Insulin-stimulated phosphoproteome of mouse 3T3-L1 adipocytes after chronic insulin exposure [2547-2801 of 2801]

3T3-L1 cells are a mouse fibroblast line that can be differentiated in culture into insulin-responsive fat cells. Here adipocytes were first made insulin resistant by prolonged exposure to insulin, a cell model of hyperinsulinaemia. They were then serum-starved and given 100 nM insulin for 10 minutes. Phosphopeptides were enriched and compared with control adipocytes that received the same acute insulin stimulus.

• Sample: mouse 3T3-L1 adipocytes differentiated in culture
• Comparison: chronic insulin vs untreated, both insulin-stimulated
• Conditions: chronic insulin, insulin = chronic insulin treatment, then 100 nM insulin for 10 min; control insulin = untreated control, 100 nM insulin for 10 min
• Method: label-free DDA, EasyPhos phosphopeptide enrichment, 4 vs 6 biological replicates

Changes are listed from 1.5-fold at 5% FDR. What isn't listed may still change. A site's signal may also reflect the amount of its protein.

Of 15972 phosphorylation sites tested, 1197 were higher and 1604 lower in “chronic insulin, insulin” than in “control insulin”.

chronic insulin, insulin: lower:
Irs2 S590 [P81122]: 1.7x, q=0.008; Mfsd8 S6 [Q8BH31]: 1.7x, q=0.002; Reep4 S152 [Q8K072]: 1.7x, q=0.03; Mark2 T208 [Q05512]: 1.7x, q=0.04; Zdhhc5 S425 [Q8VDZ4]: 1.7x, q=0.001; Tns2 Y483 [Q8CGB6]: 1.7x, q=0.01; Ube2o S893 [Q6ZPJ3]: 1.7x, q=0.01; Rbm45 S199 [Q8BHN5]: 1.7x, q=0.03; Ptk2b S375 [Q9QVP9]: 1.7x, q=0.03; Setd2 S753 [E9Q5F9]: 1.7x, q=0.008; Tsc2 S939 [Q61037]: 1.7x, q=0.01; Map1a S2212 [Q9QYR6]: 1.7x, q=0.05; Slx9 S38 [P58468]: 1.7x, q=0.002; Add1 T614 [Q9QYC0]: 1.7x, q=0.02; Sh2d3c S22 [Q9QZS8]: 1.7x, q=0.03; Ep400 S754 [Q8CHI8]: 1.7x, q=0.04; Srrm2 S775 [Q8BTI8]: 1.7x, q=0.03; Lats1 S463 [Q8BYR2]: 1.7x, q=0.002; Stat5a S779 [P42230]: 1.7x, q=0.01; Gigyf2 S26 [Q6Y7W8]: 1.7x, q=0.005; Gigyf2 S30 [Q6Y7W8]: 1.7x, q=0.005; Trafd1 S278 [Q3UDK1]: 1.7x, q=0.05; Pkn2 T957 [Q8BWW9]: 1.7x, q=0.01.
Smarca4 S1419 [Q3TKT4]: 1.7x, q=0.04; Nipbl S2652 [Q6KCD5]: 1.7x, q=0.03; Tmem94 S221 and/or S225 [Q7TSH8]: 1.7x, q=0.009; Frat1 S246 [P70339]: 1.7x, q=0.002; Dock7 S888 [Q8R1A4]: 1.7x, q=0.02; Nedd4 T287 [P46935]: 1.7x, q=0.02; Coasy S177 [Q9DBL7]: 1.7x, q=0.02; Bclaf3 S307 [A2AG58]: 1.7x, q=0.03; Map4k4 S646 [P97820]: 1.7x, q=0.004; Cdk9 S347 [Q99J95]: 1.7x, q=0.02; Ccdc6 S233 [D3YZP9]: 1.7x, q=0.01; Jmjd1c S520 [Q69ZK6]: 1.7x, q=0.04; Prp4k S278 [Q61136]: 1.7x, q=0.03; Mylk S353 [Q6PDN3]: 1.7x, q=0.03; Srrm2 S2335 [Q8BTI8]: 1.7x, q=0.004; Mcat S40 [Q8R3F5]: 1.7x, q=0.006; Snd1 Y908 [Q78PY7]: 1.7x, q=0.03; Xrn1 S1382 [P97789]: 1.7x, q=0.002; Vipas39 S119 [Q8BGQ1]: 1.7x, q=0.05; Tasor S921 [Q69ZR9]: 1.7x, q=0.007; Cobll1 S384 [Q3UMF0]: 1.7x, q=0.009; Ahdc1 Y1309 [Q6PAL7]: 1.7x, q=0.04; Baz1b S1468 [Q9Z277]: 1.7x, q=0.02.
Hnrnpa1 S199 [P49312]: 1.7x, q=0.03; Cnnm4 S661 [Q69ZF7]: 1.7x, q=0.005; Irs2 S385 [P81122]: 1.7x, q=0.003; Inpp5e S245 [Q9JII1]: 1.7x, q=0.02; Zfhx3 T1598 [Q61329]: 1.7x, q=0.03; Gapvd1 S902 [Q6PAR5]: 1.7x, q=0.05; Map1a T2182 [Q9QYR6]: 1.7x, q=0.04; Sh3pxd2a S592 [O89032]: 1.7x, q=0.001; Tns1 S1126 [E9Q0S6]: 1.7x, q=0.001; Fbxw8 S86 [Q8BIA4]: 1.7x, q=0.04; Aldh1a7 S2 [O35945]: 1.7x, q=0.01; C2cd5 S284 [Q7TPS5]: 1.7x, q=0.02; C2cd5 T285 [Q7TPS5]: 1.7x, q=0.02; Hivep2 S1081 [Q3UHF7]: 1.7x, q=0.04; Ptpn21 S637 [Q62136]: 1.7x, q=0.05; Cds2 T40 [Q99L43]: 1.7x, q=0.04; Dock5 S1832 [B2RY04]: 1.7x, q=0.007; Nup153 S335 [E9Q3G8]: 1.7x, q=0.009; Svil S1181 [Q8K4L3]: 1.7x, q=0.006; Efr3a S360 and/or S363 [Q8BG67]: 1.7x, q=0.04; Srrm2 S1982 [Q8BTI8]: 1.7x, q=0.008; Bcl9l S944 [Q67FY2]: 1.7x, q=0.01; Bcl9l S939 [Q67FY2]: 1.7x, q=0.01.
Pds5b S1356 [Q4VA53]: 1.7x, q=0.03; Ttf1 S460 [Q62187]: 1.7x, q=0.01; Znf106 S1296 [O88466]: 1.7x, q=0.004; Pi4ka S1439 [E9Q3L2]: 1.7x, q=0.01; Mtmr4 S629 [Q91XS1]: 1.7x, q=0.01; Raf1 S621 [Q99N57]: 1.7x, q=0.03; Zbtb4 S559 [Q5F293]: 1.7x, q=0.04; Znf106 S1291 [O88466]: 1.7x, q=0.004; Sh3bp4 S245 [Q921I6]: 1.7x, q=0.03; Nup93 S767 [Q8BJ71]: 1.7x, q=0.03; Trip12 S312 [G5E870]: 1.7x, q=0.04; Slc36a2 S9 [Q8BHK3]: 1.7x, q=0.009; Mdn1 S4883 and/or T4888 [A2ANY6]: 1.7x, q=0.02; Map1a T504 [Q9QYR6]: 1.7x, q=0.02; C2cd2 S649 [E9Q3C1]: 1.7x, q=0.02; Prr5 S372 [Q812A5]: 1.7x, q=0.04; Mical3 S1187 [Q8CJ19]: 1.7x, q=0.007; Add1 S724 [Q9QYC0]: 1.7x, q=0.05; Efr3a S692 [Q8BG67]: 1.7x, q=0.03; Mtmr2 S9 [Q9Z2D1]: 1.7x, q=0.04; Slc18b1 S444 [D3Z5L6]: 1.6x, q=0.01; Tbc1d2b S959 [Q3U0J8]: 1.6x, q=0.02; Frmd8 S21 and/or S24 [Q3UFK8]: 1.6x, q=0.002.
Snx33 S169 [Q4VAA7]: 1.6x, q=0.05; Znf148 S412 [Q61624]: 1.6x, q=0.03; Hectd1 S1492 [Q69ZR2]: 1.6x, q=0.03; Tns3 S745 [Q5SSZ5]: 1.6x, q=0.01; Sec24b S1207 [Q80ZX0]: 1.6x, q=0.04; Hectd1 S1576 [Q69ZR2]: 1.6x, q=0.008; Rps2 S264 [P25444]: 1.6x, q=0.03; Zc3h11a S740 [Q6NZF1]: 1.6x, q=0.003; Ccnt2 S596 [Q7TQK0]: 1.6x, q=0.01; Stxbp3 S588 [Q60770]: 1.6x, q=0.03; Hbs1l S63 [Q69ZS7]: 1.6x, q=0.009; Lyst S195 [P97412]: 1.6x, q=0.01; Srrm2 S1630 [Q8BTI8]: 1.6x, q=0.04; Abi1 S231 [Q8CBW3]: 1.6x, q=0.01; Cul4b S200 [A2A432]: 1.6x, q=0.008; Arhgef2 S885 [Q60875]: 1.6x, q=0.02; Prp4k Y849 [Q61136]: 1.6x, q=0.02; Wnk4 S1196 [Q80UE6]: 1.6x, q=0.03; Top2b S1537 [Q64511]: 1.6x, q=0.009; Mtfr1l S100 [Q9CWE0]: 1.6x, q=0.005; Pikfyve S1548 [Q9Z1T6]: 1.6x, q=0.02; Srrm2 S2019 and/or T2021 and/or S2023 [Q8BTI8]: 1.6x, q=0.007; Chchd3 S58 [Q9CRB9]: 1.6x, q=0.01.
Kdm6a S769 [O70546]: 1.6x, q=0.007; Gramd2b T59 [Q6PEM6]: 1.6x, q=0.04; Gab1 T504 [Q9QYY0]: 1.6x, q=0.03; Frs2 S365 [Q8C180]: 1.6x, q=0.02; Kdm5a S1111 [Q3UXZ9]: 1.6x, q=0.03; Xpo4 S521 [Q9ESJ0]: 1.6x, q=0.004; Map3k4 S1126 [O08648]: 1.6x, q=0.02; Ints3 S500 [Q7TPD0]: 1.6x, q=0.01; Srrm1 S429 [Q52KI8]: 1.6x, q=0.04; Srrm2 S1984 and/or T1986 [Q8BTI8]: 1.6x, q=0.02; Top2b S1539 [Q64511]: 1.6x, q=0.03; Stt3b S495 and/or S496 [Q3TDQ1]: 1.6x, q=0.05; Irs1 S343 [P35569]: 1.6x, q=0.002; Pnisr S290 [A2AJT4]: 1.6x, q=0.01; Cwc22 S829 [Q8C5N3]: 1.6x, q=0.03; Srrm1 S427 [Q52KI8]: 1.6x, q=0.04; Steap3 S17 [Q8CI59]: 1.6x, q=0.02; Scaf1 S691 [Q5U4C3]: 1.6x, q=0.03; Shprh S259 [Q7TPQ3]: 1.6x, q=0.04; Srrm2 T823 [Q8BTI8]: 1.6x, q=0.01; Pacs2 S319 [Q3V3Q7]: 1.6x, q=0.009; Atrx S1216 [Q61687]: 1.6x, q=0.04; Cdk13 S359 and/or S361 [Q69ZA1]: 1.6x, q=0.05.
Tmem160 S48 [Q9D938]: 1.6x, q=0.05; Uckl1 S13 [Q91YL3]: 1.6x, q=0.02; Kmt2d S2231 [Q6PDK2]: 1.6x, q=0.003; Camsap2 S439 [Q8C1B1]: 1.6x, q=0.02; Prag1 S722 [Q571I4]: 1.6x, q=0.04; Grk2 S670 [Q99MK8]: 1.6x, q=0.01; Champ1 S309 [Q8K327]: 1.6x, q=0.04; Slc22a5 S548 [Q9Z0E8]: 1.6x, q=0.04; Ampd2 S87 [Q9DBT5]: 1.6x, q=0.05; Abca2 S1327 and/or S1331 [P41234]: 1.6x, q=0.01; Sympk S1260 [Q80X82]: 1.6x, q=0.02; Tmem94 S444 and/or S445 [Q7TSH8]: 1.6x, q=0.04; Mon1a S56 [Q6PDG8]: 1.6x, q=0.04; Rps6ka3 S715 [P18654]: 1.6x, q=0.03; Farp1 S427 [F8VPU2]: 1.6x, q=0.03; Ahctf1 S1080 [Q8CJF7]: 1.6x, q=0.03; Ptk2 S850 [P34152]: 1.6x, q=0.04; Mtmr2 S6 [Q9Z2D1]: 1.6x, q=0.03; Kif13b S1798 [A0A286YCV9]: 1.6x, q=0.004; Irs1 Y935 [P35569]: 1.6x, q=0.03; Mark2 S616 [Q05512]: 1.6x, q=0.02; Kif16b S566 [B1AVY7]: 1.6x, q=0.04; Pwwp2b S210 [E9Q9M8]: 1.6x, q=0.008.
Dlc1 S406 [Q9R0Z9]: 1.6x, q=0.01; Eps15 T779 [P42567]: 1.6x, q=0.04; Usp24 S2558 [B1AY13]: 1.6x, q=0.03; Map2k1 T292 [P31938]: 1.6x, q=0.04; Tmem115 S320 [Q9WUH1]: 1.6x, q=0.04; Dlc1 S129 [Q9R0Z9]: 1.6x, q=0.02; Prp4k S94 [Q61136]: 1.6x, q=0.03; Tbc1d4 S607 [Q8BYJ6]: 1.6x, q=0.04; Map3k8 S141 [Q07174]: 1.6x, q=0.04; Akap1 S101 [O08715]: 1.6x, q=0.01; Znf503 S107 [Q7TMA2]: 1.6x, q=0.04; Hk2 S122 [O08528]: 1.6x, q=0.03; Srrm2 S1628 [Q8BTI8]: 1.6x, q=0.02; Rasa3 S809 [Q60790]: 1.6x, q=0.02; Cad S1900 [B2RQC6]: 1.6x, q=0.04; Rbm33 S357 [Q9CXK9]: 1.6x, q=0.02; Phka2 S1015 [Q8BWJ3]: 1.6x, q=0.02; C2cd5 S260 [Q7TPS5]: 1.6x, q=0.03; Pikfyve S1753 [Q9Z1T6]: 1.6x, q=0.04; Ehd2 S484 [Q8BH64]: 1.6x, q=0.01; Stard3nl S39 [Q9DCI3]: 1.6x, q=0.01; Leng8 S352 [Q8CBY3]: 1.6x, q=0.008; Lpin1 S328 [Q91ZP3]: 1.6x, q=0.01.
Kdm2b S952 [Q6P1G2]: 1.6x, q=0.02; Pdzd2 S1867 [E9Q1M1]: 1.6x, q=0.02; Myh10 S1952 [Q61879]: 1.6x, q=0.02; Mark2 S568 [Q05512]: 1.6x, q=0.006; Sash1 S1011 [P59808]: 1.6x, q=0.03; Arhgef2 S646 [Q60875]: 1.6x, q=0.01; Arfgef1 S1566 [G3X9K3]: 1.6x, q=0.02; Lbh S63 [Q9CX60]: 1.6x, q=0.01; Ncor2 S2378 [Q9WU42]: 1.6x, q=0.05; Eepd1 S173 [Q3TGW2]: 1.6x, q=0.01; Nfrkb S884 [Q6PIJ4]: 1.6x, q=0.04; Mta2 S435 [Q9R190]: 1.6x, q=0.02; Srrm2 S1631 [Q8BTI8]: 1.6x, q=0.03; Esyt2 S650 [Q3TZZ7]: 1.6x, q=0.03; Ints1 S104 [Q6P4S8]: 1.6x, q=0.04; Hic1 S366 [Q9R1Y5]: 1.6x, q=0.04; Brpf1 S459 and/or S461 [B2RRD7]: 1.6x, q=0.02; Spag9 S730 [Q58A65]: 1.6x, q=0.02; Abca2 T2411 [P41234]: 1.6x, q=0.03; Acly S653 [Q91V92]: 1.6x, q=0.04; Bud13 S248 [Q8R149]: 1.6x, q=0.01; Tnks1bp1 S887 [P58871]: 1.5x, q=0.02; Eif4g1 S352 [Q6NZJ6]: 1.5x, q=0.004.
Bcas3 S823 [Q8CCN5]: 1.5x, q=0.03; Ddhd2 S447 [Q80Y98]: 1.5x, q=0.04; Aldh1a7 S3 [O35945]: 1.5x, q=0.01; Tns1 S792 [E9Q0S6]: 1.5x, q=0.006; Akt1s1 T247 [Q9D1F4]: 1.5x, q=0.01; Fchsd2 S646 [Q3USJ8]: 1.5x, q=0.009; Srsf11 S394 and/or S396 and/or S398 [E9Q6E5]: 1.5x, q=0.04; Tacc1 S376 [Q6Y685]: 1.5x, q=0.03; H1-2 S2 [P15864]: 1.5x, q=0.04; Thoc5 S312 [Q8BKT7]: 1.5x, q=0.01; Thoc5 S314 [Q8BKT7]: 1.5x, q=0.01; Hycc1 S453 [Q6P9N1]: 1.5x, q=0.007; Szt2 S3230 [A2A9C3]: 1.5x, q=0.03; Nr2f6 T40 and/or S41 [P43136]: 1.5x, q=0.02; Mon2 S534 [Q80TL7]: 1.5x, q=0.03; Virma S1578 [A2AIV2]: 1.5x, q=0.01; Wwc2 S1017 [Q6NXJ0]: 1.5x, q=0.004; Pdcd11 S1470 [Q6NS46]: 1.5x, q=0.05; Slc12a7 S50 [Q9WVL3]: 1.5x, q=0.02; Tnk2 S772 and/or S776 [O54967]: 1.5x, q=0.02; Atp2b1 S1155 and/or T1165 [G5E829]: 1.5x, q=0.05; Dph1 S418 [Q5NCQ5]: 1.5x, q=0.03; Atf2 S72 [P16951]: 1.5x, q=0.03.
Ep300 S1037 [B2RWS6]: 1.5x, q=0.03; Usp6nl S557 [Q80XC3]: 1.5x, q=0.05; Srrm2 S778 [Q8BTI8]: 1.5x, q=0.02; Tmcc3 S15 [Q8R310]: 1.5x, q=0.01; Asap1 S858 [Q9QWY8]: 1.5x, q=0.01; Nfx1 S51 [B1AY10]: 1.5x, q=0.03; Baz1b S1464 [Q9Z277]: 1.5x, q=0.04; Rai14 S914 [Q9EP71]: 1.5x, q=0.01; Ccnt2 S477 [Q7TQK0]: 1.5x, q=0.03; Cast S219 [P51125]: 1.5x, q=0.03; Trarg1 S41 [Q8C838]: 1.5x, q=0.009; Tmf1 S112 [B9EKI3]: 1.5x, q=0.03; Polr2a S1836 [P08775]: 1.5x, q=0.01; Epb41l1 S69 [Q9Z2H5]: 1.5x, q=0.04; Psmc3 S12 [O88685]: 1.5x, q=0.009; Snx17 S331 [Q8BVL3]: 1.5x, q=0.03; Kmt2d Y2256 [Q6PDK2]: 1.5x, q=0.02; Lbr S101 [Q3U9G9]: 1.5x, q=0.04; Hnrnpu S4 [Q8VEK3]: 1.5x, q=0.04; Rreb1 S970 [Q3UH06]: 1.5x, q=0.03; Nup153 S339 [E9Q3G8]: 1.5x, q=0.02; Nup107 S87 [Q8BH74]: 1.5x, q=0.02; Agfg1 Y327 [Q8K2K6]: 1.5x, q=0.03.
Uvssa S403 [Q9D479]: 1.5x, q=0.008; Gtf3c2 S163 [Q8BL74]: 1.5x, q=0.01.